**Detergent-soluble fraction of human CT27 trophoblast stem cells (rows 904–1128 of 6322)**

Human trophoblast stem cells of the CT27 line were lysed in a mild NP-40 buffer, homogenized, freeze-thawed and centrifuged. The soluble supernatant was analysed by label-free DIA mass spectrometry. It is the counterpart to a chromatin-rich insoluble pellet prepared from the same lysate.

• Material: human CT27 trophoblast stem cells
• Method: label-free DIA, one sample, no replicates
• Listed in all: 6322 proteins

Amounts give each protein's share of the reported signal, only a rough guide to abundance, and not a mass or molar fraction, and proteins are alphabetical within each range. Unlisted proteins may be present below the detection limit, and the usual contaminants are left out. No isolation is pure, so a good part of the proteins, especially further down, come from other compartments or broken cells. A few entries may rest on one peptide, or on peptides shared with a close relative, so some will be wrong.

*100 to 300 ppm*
AARS1 (Alanine--tRNA ligase, cytoplasmic); ACAA1 (3-ketoacyl-CoA thiolase, peroxisomal); ACADM (Medium-chain specific acyl-CoA dehydrogenase, mitochondrial); ACOT9 (Acyl-coenzyme A thioesterase 9, mitochondrial); ACTR1B (Beta-centractin); ADAM9 (Disintegrin and metalloproteinase domain-containing protein 9); ADAR (Double-stranded RNA-specific adenosine deaminase); ADGRL3 (Adhesion G protein-coupled receptor L3); AKR1A1 (Aldo-keto reductase family 1 member A1); ANP32B (Acidic leucine-rich nuclear phosphoprotein 32 family member B); ANXA11 (Annexin A11); AP1B1 (AP-1 complex subunit beta-1); AP2A1 (AP-2 complex subunit alpha-1); APEX1 (DNA repair nuclease/redox regulator APEX1); ARPC5 (Actin-related protein 2/3 complex subunit 5); ATP6V0D1 (V-type proton ATPase subunit d 1); ATP6V1G1 (V-type proton ATPase subunit G 1); BAG2 (BAG family molecular chaperone regulator 2); BCCIP (BRCA2 and CDKN1A-interacting protein); BCLAF1 (Bcl-2-associated transcription factor 1); BRD4 (Bromodomain-containing protein 4); CBR1 (Carbonyl reductase [NADPH] 1); CCDC124 (Coiled-coil domain-containing protein 124); CD63 (CD63 antigen); CDC5L (Cell division cycle 5-like protein); CDV3 (Protein CDV3 homolog); CHCHD3 (MICOS complex subunit MIC19).
CKAP4 (Cytoskeleton-associated protein 4); CKMT1A (Creatine kinase U-type, mitochondrial); CMTM6 (CKLF-like MARVEL transmembrane domain-containing protein 6); CNOT9 (CCR4-NOT transcription complex subunit 9); COA3 (Cytochrome c oxidase assembly factor 3 homolog, mitochondrial); COL1A2 (Collagen alpha-2(I) chain); COPB2 (Coatomer subunit beta'); COPG1 (Coatomer subunit gamma-1); COPS6 (COP9 signalosome complex subunit 6); CRYBG2 (Beta/gamma crystallin domain-containing protein 2); CSNK2B (Casein kinase II subunit beta); CTSC (Dipeptidyl peptidase 1); CTSL (Procathepsin L); CTSZ (Cathepsin Z); CYP2S1 (Cytochrome P450 2S1); DCTN2 (Dynactin subunit 2); DDRGK1 (DDRGK domain-containing protein 1); DECR1 (2,4-dienoyl-CoA reductase [(3E)-enoyl-CoA-producing], mitochondrial); DHCR24 (Delta(24)-sterol reductase); DNAJA2 (DnaJ homolog subfamily A member 2); DNAJA3 (DnaJ homolog subfamily A member 3, mitochondrial); DNAJC5 (DnaJ homolog subfamily C member 5); DNAJC8 (DnaJ homolog subfamily C member 8); DSC2 (Desmocollin-2); DUT (Deoxyuridine 5'-triphosphate nucleotidohydrolase, mitochondrial); DYNC1H1 (Cytoplasmic dynein 1 heavy chain 1); EEA1 (Early endosome antigen 1).
EHD4 (EH domain-containing protein 4); EIF2S2 (Eukaryotic translation initiation factor 2 subunit 2); EIF3D (Eukaryotic translation initiation factor 3 subunit D); EIF3I (Eukaryotic translation initiation factor 3 subunit I); EIF3J (Eukaryotic translation initiation factor 3 subunit J); EIF3L (Eukaryotic translation initiation factor 3 subunit L); EIF4G2 (Eukaryotic translation initiation factor 4 gamma 2); ELOVL4 (Very long chain fatty acid elongase 4); EMC1 (ER membrane protein complex subunit 1); EMC7 (Endoplasmic reticulum membrane protein complex subunit 7); EMC8 (ER membrane protein complex subunit 8); EMG1 (Ribosomal RNA small subunit methyltransferase NEP1); ENDOD1 (Endonuclease domain-containing 1 protein); EPB41L2 (Band 4.1-like protein 2); ETFA (Electron transfer flavoprotein subunit alpha, mitochondrial); FAHD1 (Oxaloacetate tautomerase FAHD1, mitochondrial); FAM136A (Protein FAM136A); FEN1 (Flap endonuclease 1); FIP1L1 (Pre-mRNA 3'-end-processing factor FIP1); FKBP3 (Peptidyl-prolyl cis-trans isomerase FKBP3); GDI2 (Rab GDP dissociation inhibitor beta); GET3 (ATPase GET3); GLRX3 (Glutaredoxin-3); GNB2 (Guanine nucleotide-binding protein G(I)/G(S)/G(T) subunit beta-2); GNG10 (Guanine nucleotide-binding protein G(I)/G(S)/G(O) subunit gamma-10); GOLGA2 (Golgin subfamily A member 2); GPC1 (Glypican-1).
GSN (Gelsolin); H2AC11/H2AC7/H2AC20/… (Histone H2A type 1); HCFC1 (Host cell factor 1); HIP1R (Huntingtin-interacting protein 1-related protein); HMGB2 (High mobility group protein B2); HMGCS1 (Hydroxymethylglutaryl-CoA synthase, cytoplasmic); HMOX1 (Heme oxygenase 1); HP1BP3 (Heterochromatin protein 1-binding protein 3); HPDL (4-hydroxyphenylpyruvate dioxygenase-like protein); HSDL2 (Hydroxysteroid dehydrogenase-like protein 2); ILF2 (Interleukin enhancer-binding factor 2); ITGA3 (Integrin alpha-3); LAP3 (Cytosol aminopeptidase); LEMD2 (LEM domain-containing protein 2); LNPK (Endoplasmic reticulum junction formation protein lunapark); LSM3 (U6 snRNA-associated Sm-like protein LSm3); MAP4 (Microtubule-associated protein 4); MAPRE1 (Microtubule-associated protein RP/EB family member 1); MARCKSL1 (MARCKS-related protein); MBD3 (Methyl-CpG-binding domain protein 3); MCFD2 (Multiple coagulation factor deficiency protein 2); MESD (LRP chaperone MESD); MMGT1 (ER membrane protein complex subunit 5); MRPL11 (Large ribosomal subunit protein uL11m); MRPL13 (Large ribosomal subunit protein uL13m); MRPL15 (Large ribosomal subunit protein uL15m); MRPL17 (Large ribosomal subunit protein bL17m).
MRPL28 (Large ribosomal subunit protein bL28m); MRPL38 (Large ribosomal subunit protein mL38); MRPL43 (Large ribosomal subunit protein mL43); MRPL46 (Large ribosomal subunit protein mL46); MRPL48 (Large ribosomal subunit protein mL48); MRPL54 (Large ribosomal subunit protein mL54); MRPL58 (Large ribosomal subunit protein mL62); MRPS16 (Small ribosomal subunit protein bS16m); MRPS31 (Small ribosomal subunit protein mS31); MRPS5 (Small ribosomal subunit protein uS5m); MTREX (Exosome RNA helicase MTR4); NAT10 (RNA cytidine acetyltransferase); NDUFA2 (NADH dehydrogenase [ubiquinone] 1 alpha subcomplex subunit 2); NDUFA8 (NADH dehydrogenase [ubiquinone] 1 alpha subcomplex subunit 8); NDUFS7 (NADH dehydrogenase [ubiquinone] iron-sulfur protein 7, mitochondrial); NEDD8 (Ubiquitin-like protein NEDD8); NIPSNAP1 (Protein NipSnap homolog 1); NLRP2 (NACHT, LRR and PYD domains-containing protein 2); NOP58 (Nucleolar protein 58); NPM3 (Nucleoplasmin-3); NSFL1C (NSFL1 cofactor p47); NSUN2 (RNA cytosine C(5)-methyltransferase NSUN2); NUP155 (Nuclear pore complex protein Nup155); NUP93 (Nuclear pore complex protein Nup93); NUTF2 (Nuclear transport factor 2); OLA1 (Obg-like ATPase 1); OXA1L (Mitochondrial inner membrane protein OXA1L).
P3H1 (Prolyl 3-hydroxylase 1); PACSIN2 (Protein kinase C and casein kinase substrate in neurons protein 2); PAF1 (RNA polymerase II-associated factor 1 homolog); PALM3 (Paralemmin-3); PDE12 (2',5'-phosphodiesterase 12); PFDN2 (Prefoldin subunit 2); PFDN5 (Prefoldin subunit 5); PFKP (ATP-dependent 6-phosphofructokinase, platelet type); PLIN3 (Perilipin-3); PLS1 (Plastin-1); PNKD (Probable thioesterase PNKD); PPA1 (Inorganic pyrophosphatase); PPM1G (Protein phosphatase 1G); PPP1CB (Serine/threonine-protein phosphatase PP1-beta catalytic subunit); PRAF2 (PRA1 family protein 2); PRPF4 (U4/U6 small nuclear ribonucleoprotein Prp4); PRPF6 (Pre-mRNA-processing factor 6); PRRC1 (Protein PRRC1); PSMA7 (Proteasome subunit alpha type-7); PSMB2 (Proteasome subunit beta type-2); PSMC1 (26S proteasome regulatory subunit 4); PSMD1 (26S proteasome non-ATPase regulatory subunit 1); PSMD7 (26S proteasome non-ATPase regulatory subunit 7); PSME3 (Proteasome activator complex subunit 3); PTMS (Parathymosin); PTPN1 (Tyrosine-protein phosphatase non-receptor type 1); RAB31 (Ras-related protein Rab-31).
RAB8B (Ras-related protein Rab-8B); RALY (RNA-binding protein Raly); RANBP2 (E3 SUMO-protein ligase RanBP2); RAP1A (Ras-related protein Rap-1A); RBMX (RNA-binding motif protein, X chromosome); RBPMS (RNA-binding protein with multiple splicing); RER1 (Protein RER1); RNPS1 (RNA-binding protein with serine-rich domain 1); RP2 (Protein XRP2); RPL39/RPL39P5 (Large ribosomal subunit protein eL39); RPS29 (Small ribosomal subunit protein uS14); RSL1D1 (Ribosomal L1 domain-containing protein 1); RUVBL1 (RuvB-like 1); S100A13 (Protein S100-A13); SCO1 (Protein SCO1 homolog, mitochondrial); SDF2 (Stromal cell-derived factor 2); SEC23B (Protein transport protein Sec23B); SEPTIN9 (Septin-9); SF3A2 (Splicing factor 3A subunit 2); SF3B3 (Splicing factor 3B subunit 3); SF3B4 (Splicing factor 3B subunit 4); SLC27A6 (Long-chain fatty acid transport protein 6); SLC30A1 (Proton-coupled zinc antiporter SLC30A1); SLC35A4 (SLC35A4 upstream open reading frame protein); SLC39A14 (Metal cation symporter ZIP14); SLC7A8 (Large neutral amino acids transporter small subunit 2); SMARCC1 (SWI/SNF complex subunit SMARCC1).
SNRPA (U1 small nuclear ribonucleoprotein A); SNRPD1 (Small nuclear ribonucleoprotein Sm D1); SPPL2A (Signal peptide peptidase-like 2A); SRPRA (Signal recognition particle receptor subunit alpha); STAU1 (Double-stranded RNA-binding protein Staufen homolog 1); SYNE2 (Nesprin-2); TACC2 (Transforming acidic coiled-coil-containing protein 2); TAGLN (Transgelin); TJP1 (Tight junction protein 1); TMED4 (Transmembrane emp24 domain-containing protein 4); TMEM165 (Putative divalent cation/proton antiporter TMEM165); TMEM33 (Transmembrane protein 33); TMEM40 (Transmembrane protein 40); TMEM43 (Transmembrane protein 43); TMOD3 (Tropomodulin-3); TMX2 (Thioredoxin-related transmembrane protein 2); TPD52 (Tumor protein D52); TRIAP1 (TP53-regulated inhibitor of apoptosis 1); TRIM29 (Tripartite motif-containing protein 29); TRMT112 (Multifunctional methyltransferase subunit TRM112-like protein); TWSG1 (Twisted gastrulation protein homolog 1); U2AF2 (Splicing factor U2AF 65 kDa subunit); UBAC2 (Ubiquitin-associated domain-containing protein 2); UBE2G2 (Ubiquitin-conjugating enzyme E2 G2); UBE2M (NEDD8-conjugating enzyme Ubc12); UFM1 (Ubiquitin-fold modifier 1); UGGT1 (UDP-glucose:glycoprotein glucosyltransferase 1).
USP39 (Ubiquitin carboxyl-terminal hydrolase 39); VASP (Vasodilator-stimulated phosphoprotein); VPS4B (Vacuolar protein sorting-associated protein 4B); YAP1 (Transcriptional coactivator YAP1); YBX3 (Y-box-binding protein 3); YME1L1 (ATP-dependent zinc metalloprotease YME1L1); YWHAB (14-3-3 protein beta/alpha); ZMPSTE24 (CAAX prenyl protease 1 homolog); ZYX (Zyxin).